Title: Os05g0103500, Os05g0103500 protein, Oryza sativa

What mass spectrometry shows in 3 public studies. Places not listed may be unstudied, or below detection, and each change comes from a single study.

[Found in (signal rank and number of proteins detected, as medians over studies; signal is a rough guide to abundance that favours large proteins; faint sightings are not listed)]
leaf: rank 2000 of 6800 (2 studies, 1700 to 2300)
seed: rank 3300 of 6000 (1 study)

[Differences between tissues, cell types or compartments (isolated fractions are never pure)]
seed vs leaf, in Oryza sativa: quantified only in seed (n=3)